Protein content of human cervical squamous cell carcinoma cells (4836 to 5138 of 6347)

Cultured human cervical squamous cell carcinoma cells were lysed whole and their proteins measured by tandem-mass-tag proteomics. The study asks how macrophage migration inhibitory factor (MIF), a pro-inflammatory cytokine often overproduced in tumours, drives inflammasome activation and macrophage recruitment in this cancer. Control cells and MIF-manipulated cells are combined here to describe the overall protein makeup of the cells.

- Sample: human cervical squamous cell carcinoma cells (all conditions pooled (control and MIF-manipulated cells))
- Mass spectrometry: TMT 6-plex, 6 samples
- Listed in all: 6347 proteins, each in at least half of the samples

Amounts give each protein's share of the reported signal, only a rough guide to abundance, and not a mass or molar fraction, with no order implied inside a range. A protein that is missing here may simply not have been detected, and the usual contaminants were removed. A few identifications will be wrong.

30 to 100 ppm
- ALKBH4, Alpha-ketoglutarate-dependent dioxygenase alkB homolog 4
- APC, Adenomatous polyposis coli protein
- ATXN3
- C1orf174, UPF0688 protein C1orf174
- CASP6, Caspase-6
- CDCA7L, Cell division cycle-associated 7-like protein
- CDKN2C, Cyclin-dependent kinase 4 inhibitor C
- CEP43, Centrosomal protein 43
- CINP, Cyclin-dependent kinase 2-interacting protein
- DGAT1, Diacylglycerol O-acyltransferase 1
- GEMIN2, Gem-associated protein 2
- GTF2E1, General transcription factor IIE subunit 1
- HIST1H2BN
- LATS1, Serine/threonine-protein kinase LATS1
- MAPK13, Mitogen-activated protein kinase 13
- MCUR1, Mitochondrial calcium uniporter regulator 1
- MRPL23, Large ribosomal subunit protein uL23m
- MZT2B
- NDOR1, NADPH-dependent diflavin oxidoreductase 1
- POLR3F, DNA-directed RNA polymerase III subunit RPC6
- PRKD2, Serine/threonine-protein kinase D2
- RAD9A, Cell cycle checkpoint control protein RAD9A
- SCOC
- SLC41A3, Solute carrier family 41 member 3
- SNF8, Vacuolar-sorting protein SNF8
- SNRPA, U1 small nuclear ribonucleoprotein A
- SNRPD2
- SNRPG, Small nuclear ribonucleoprotein G
- SRGAP1, SLIT-ROBO Rho GTPase-activating protein 1

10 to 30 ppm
- ABHD17C, Alpha/beta hydrolase domain-containing protein 17C
- ABRACL, Costars family protein ABRACL
- AC092647.5
- ACBD7, Acyl-CoA-binding domain-containing protein 7
- AFF4, AF4/FMR2 family member 4
- AFTPH, Aftiphilin
- AGGF1, Angiogenic factor with G patch and FHA domains 1
- AK5, Adenylate kinase isoenzyme 5
- ALS2, Alsin
- ANK2, Ankyrin-2
- AP1S2
- AP5M1
- ARL8B, ADP-ribosylation factor-like protein 8B
- ASAP2, Arf-GAP with SH3 domain, ANK repeat and PH domain-containing protein 2
- ATP2B3, Plasma membrane calcium-transporting ATPase 3
- AVEN, Cell death regulator Aven
- BAP1, Ubiquitin carboxyl-terminal hydrolase BAP1
- BET1
- BIRC2, Baculoviral IAP repeat-containing protein 2
- BLM, RecQ-like DNA helicase BLM
- BLOC1S1, Biogenesis of lysosome-related organelles complex 1 subunit 1
- BOLA1, BolA-like protein 1
- BOLA2, BolA-like protein 2
- BORCS6, BLOC-1-related complex subunit 6
- BPGM, Bisphosphoglycerate mutase
- BRMS1
- BSDC1, BSD domain-containing protein 1
- BTBD9, BTB/POZ domain-containing protein 9
- BUB1B, Mitotic checkpoint serine/threonine-protein kinase BUB1 beta
- C12orf45
- C1GALT1, Glycoprotein-N-acetylgalactosamine 3-beta-galactosyltransferase 1
- C2orf42, Uncharacterized protein C2orf42
- C4A
- C5orf24, UPF0461 protein C5orf24
- C6orf89, Bombesin receptor-activated protein C6orf89
- CA2, Carbonic anhydrase 2
- CAMLG, Guided entry of tail-anchored proteins factor CAMLG
- CBX4, E3 SUMO-protein ligase CBX4
- CCDC91, Coiled-coil domain-containing protein 91
- CCNL1, Cyclin-L1
- CCNYL1, Cyclin-Y-like protein 1
- CCP110, Centriolar coiled-coil protein of 110 kDa
- CDK11A, Cyclin-dependent kinase 11A
- CENPM, Centromere protein M
- CFAP36, Cilia- and flagella-associated protein 36
- CHCHD4, Mitochondrial intermembrane space import and assembly protein 40
- CHLSN, Protein cholesin
- CIAO2B, Cytosolic iron-sulfur assembly component 2B
- CIC
- CLASRP, CLK4-associating serine/arginine rich protein
- CLDND1
- COA3, Cytochrome c oxidase assembly factor 3 homolog, mitochondrial
- COG1, Conserved oligomeric Golgi complex subunit 1
- COX6A1, Cytochrome c oxidase subunit 6A1, mitochondrial
- COX7B, Cytochrome c oxidase subunit 7B, mitochondrial
- CROCC, Rootletin
- CSAD, Cysteine sulfinic acid decarboxylase
- CTBS, Di-N-acetylchitobiase
- DECR2, Peroxisomal 2,4-dienoyl-CoA reductase [(3E)-enoyl-CoA-producing]
- DENND1A, DENN domain-containing protein 1A
- DENND6A, Protein DENND6A
- DERL2, Derlin-2
- DGKA, Diacylglycerol kinase alpha
- DGKZ, Diacylglycerol kinase zeta
- DIPK2A, Divergent protein kinase domain 2A
- DNAH5, Dynein axonemal heavy chain 5
- DNLZ, DNL-type zinc finger protein
- DNM1L, Dynamin-1-like protein
- DPYSL2, Dihydropyrimidinase-related protein 2
- DTNBP1, Dysbindin
- DTWD1, tRNA-uridine aminocarboxypropyltransferase 1
- DYM, Dymeclin
- EBP, 3-beta-hydroxysteroid-Delta(8),Delta(7)-isomerase
- EHBP1, EH domain-binding protein 1
- EIF4E3, Eukaryotic translation initiation factor 4E type 3
- EPS8
- F8A1, 40-kDa huntingtin-associated protein
- FADS3, Fatty acid desaturase 3
- FAM32A, Protein FAM32A
- FAM98C, Protein FAM98C
- FBXO11, F-box only protein 11
- FBXO21, F-box only protein 21
- FBXO4, F-box only protein 4
- FEM1B, Protein fem-1 homolog B
- FITM2, Acyl-coenzyme A diphosphatase FITM2
- FLVCR1, Choline/ethanolamine transporter FLVCR1
- FOXL2, Forkhead box protein L2
- GABARAPL2, Gamma-aminobutyric acid receptor-associated protein-like 2
- GALC, Galactocerebrosidase
- GEMIN8, Gem-associated protein 8
- GLT8D1, Glycosyltransferase 8 domain-containing protein 1
- GPRIN1, G protein-regulated inducer of neurite outgrowth 1
- GRB7, Growth factor receptor-bound protein 7
- GUK1
- HDAC4, Histone deacetylase 4
- HERC2, E3 ubiquitin-protein ligase HERC2
- HNRNPR, Heterogeneous nuclear ribonucleoprotein R
- HS2ST1, Heparan sulfate 2-O-sulfotransferase 1
- HSCB, Iron-sulfur cluster co-chaperone protein HscB
- HSPA12A
- HTRA1, Serine protease HTRA1
- IFT74, Intraflagellar transport protein 74 homolog
- IGFBP7, Insulin-like growth factor-binding protein 7
- IKBKB, Inhibitor of nuclear factor kappa-B kinase subunit beta
- IL6ST, Interleukin-6 receptor subunit beta
- INPP5A, Inositol polyphosphate-5-phosphatase A
- ISCA1, Iron-sulfur cluster assembly 1 homolog, mitochondrial
- ITGA6, Integrin alpha-6
- ITGB1BP1, Integrin beta-1-binding protein 1
- JMJD1C, Probable JmjC domain-containing histone demethylation protein 2C
- JUNB, Transcription factor JunB
- KLC4, Kinesin light chain 4
- KLHL7, Kelch-like protein 7
- KMT2B, Histone-lysine N-methyltransferase 2B
- KRAS, GTPase KRas
- LAMTOR5
- LCP1, Plastin-2
- LENG1, Leukocyte receptor cluster member 1
- LIN54, Protein lin-54 homolog
- LRRC58, Leucine-rich repeat-containing protein 58
- LRRC8D, Volume-regulated anion channel subunit LRRC8D
- LSM5, U6 snRNA-associated Sm-like protein LSm5
- LYRM7, Complex III assembly factor LYRM7
- LZTFL1, Leucine zipper transcription factor-like protein 1
- MAN2B2, Epididymis-specific alpha-mannosidase
- MAP3K9, Mitogen-activated protein kinase kinase kinase 9
- MAPK8, Mitogen-activated protein kinase 8
- MAPRE2, Microtubule-associated protein RP/EB family member 2
- MAPRE3, Microtubule-associated protein RP/EB family member 3
- MAX, Protein max
- MED18, Mediator of RNA polymerase II transcription subunit 18
- METTL1, tRNA (guanine-N(7)-)-methyltransferase
- MFSD12, Major facilitator superfamily domain-containing protein 12
- MID1, E3 ubiquitin-protein ligase Midline-1
- MIER3, Mesoderm induction early response protein 3
- MLF2
- MLST8, Target of rapamycin complex subunit LST8
- MOB3A, MOB kinase activator 3A
- MPG, DNA-3-methyladenine glycosylase
- MRFAP1, MORF4 family-associated protein 1
- MRPL55, Large ribosomal subunit protein mL55
- MSRB2, Methionine-R-sulfoxide reductase B2, mitochondrial
- MSTO1, Protein misato homolog 1
- MYH14
- MYH3, Myosin-3
- MZT1, Mitotic-spindle organizing protein 1
- N4BP1, NEDD4-binding protein 1
- NAF1, H/ACA ribonucleoprotein complex non-core subunit NAF1
- NDUFAF3, NADH dehydrogenase [ubiquinone] 1 alpha subcomplex assembly factor 3
- NDUFAF5, Arginine-hydroxylase NDUFAF5, mitochondrial
- NF2, Merlin
- NFIA, Nuclear factor 1 A-type
- NHEJ1, Non-homologous end-joining factor 1
- NOL7, U3 small nucleolar RNA-associated protein NOL7
- NPM3, Nucleoplasmin-3
- NR2C2AP, Nuclear receptor 2C2-associated protein
- NRBP1, Nuclear receptor-binding protein
- NUCKS1, Nuclear ubiquitous casein and cyclin-dependent kinase substrate 1
- OCRL, Inositol polyphosphate 5-phosphatase OCRL
- OFD1, Centriole and centriolar satellite protein OFD1
- OSTM1, Osteopetrosis-associated transmembrane protein 1
- PANK2, Pantothenate kinase 2, mitochondrial
- PATZ1, POZ-, AT hook-, and zinc finger-containing protein 1
- PDCD6, Programmed cell death protein 6
- PDZD8, PDZ domain-containing protein 8
- PFN2
- PGK2, Phosphoglycerate kinase 2
- PHF20L1
- PIGX, GPI alpha-1,4-mannosyltransferase I, stabilizing subunit
- PIKFYVE, 1-phosphatidylinositol 3-phosphate 5-kinase
- PIP4K2B, Phosphatidylinositol 5-phosphate 4-kinase type-2 beta
- PKP2, Plakophilin-2
- PKP4
- PLEKHA2, Pleckstrin homology domain-containing family A member 2
- PLEKHA6
- PLEKHF2, Pleckstrin homology domain-containing family F member 2
- POM121, Nuclear envelope pore membrane protein POM 121
- PPAN-P2RY11
- PPM1H, Protein phosphatase 1H
- PPM1L, Protein phosphatase 1L
- PPP1R12C, Protein phosphatase 1 regulatory subunit 12C
- PPP1R3D, Protein phosphatase 1 regulatory subunit 3D
- PRKAR1A
- PRXL2B
- PTPN14, Tyrosine-protein phosphatase non-receptor type 14
- PTPRA, Receptor-type tyrosine-protein phosphatase alpha
- PWWP2A, PWWP domain-containing protein 2A
- RAB20, Ras-related protein Rab-20
- RAD51AP1, RAD51-associated protein 1
- RASSF1, Ras association domain-containing protein 1
- RBM34, RNA-binding protein 34
- RBM7
- REEP6, Receptor expression-enhancing protein 6
- RFK, Riboflavin kinase
- RGS10, Regulator of G-protein signaling 10
- RIC8B
- RINT1, RAD50-interacting protein 1
- RIOK2, Serine/threonine-protein kinase RIO2
- RNF113A, E3 ubiquitin-protein ligase RNF113A
- RTL8C, Retrotransposon Gag-like protein 8C
- RWDD1, RWD domain-containing protein 1
- SDE2, Splicing regulator SDE2
- SDF4
- SELENOT, Thioredoxin reductase-like selenoprotein T
- SEPT3
- SERPINB1, Leukocyte elastase inhibitor
- SH3BP4, SH3 domain-binding protein 4
- SLC29A1
- SLC39A14, Metal cation symporter ZIP14
- SLC5A3, Sodium/myo-inositol cotransporter
- SLC6A6
- SMPD1, Sphingomyelin phosphodiesterase
- SNX15, Sorting nexin-15
- SPPL2B, Signal peptide peptidase-like 2B
- SSU72, RNA polymerase II subunit A C-terminal domain phosphatase SSU72
- STAMBPL1, AMSH-like protease
- STAU2, Double-stranded RNA-binding protein Staufen homolog 2
- STK10, Serine/threonine-protein kinase 10
- STX16-NPEPL1
- SUMO2, Small ubiquitin-related modifier 2
- SUMO3
- SYNRG, Synergin gamma
- SYTL4, Synaptotagmin-like protein 4
- SZRD1, SUZ RNA-binding domain-containing
- TACC1, Transforming acidic coiled-coil-containing protein 1
- TADA1, Transcriptional adapter 1
- TAF9B, Transcription initiation factor TFIID subunit 9B
- TANGO6, Transport and Golgi organization protein 6 homolog
- TBC1D4, TBC1 domain family member 4
- TBCEL, Tubulin-specific chaperone cofactor E-like protein
- TBCK
- TBPL1, TATA box-binding protein-like 1
- TCF12, Transcription factor 12
- TCOF1, Treacle protein
- TFAP4, Transcription factor AP-4
- TLE1, Transducin-like enhancer protein 1
- TMCC1, Transmembrane and coiled-coil domains protein 1
- TMED1, Transmembrane emp24 domain-containing protein 1
- TMEM159
- TMEM222, Transmembrane protein 222
- TMEM230, Transmembrane protein 230
- TMSB10, Thymosin beta-10
- TNK2
- TPM4
- TRIM38, E3 ubiquitin-protein ligase TRIM38
- TSC2, Tuberin
- TTC17, Tetratricopeptide repeat protein 17
- TTF2, Transcription termination factor 2
- TTPAL, Alpha-tocopherol transfer protein-like
- TUBA1A, Tubulin alpha-1A chain
- TUT1
- TXNL4B, Thioredoxin-like protein 4B
- TYK2, Non-receptor tyrosine-protein kinase TYK2
- TYMP, Thymidine phosphorylase
- UBE2E1, Ubiquitin-conjugating enzyme E2 E1
- UNC13D, Protein unc-13 homolog D
- URGCP, Up-regulator of cell proliferation
- USP13, Ubiquitin carboxyl-terminal hydrolase 13
- USP54, Ubiquitin carboxyl-terminal hydrolase 54
- USP8, Ubiquitin carboxyl-terminal hydrolase 8
- VHL, von Hippel-Lindau disease tumor suppressor
- WDR19, WD repeat-containing protein 19
- XRCC3, DNA repair protein XRCC3
- YBX3, Y-box-binding protein 3
- ZBTB21, Zinc finger and BTB domain-containing protein 21
- ZFAND1, AN1-type zinc finger protein 1
- ZFC3H1, Zinc finger C3H1 domain-containing protein
- ZFX, Zinc finger X-chromosomal protein
- ZKSCAN1, Zinc finger protein with KRAB and SCAN domains 1
- ZNF281, Zinc finger protein 281
- ZNF362, Zinc finger protein 362
- ZNF428
- ZNF460, Zinc finger protein 460
- ZNF609, Zinc finger protein 609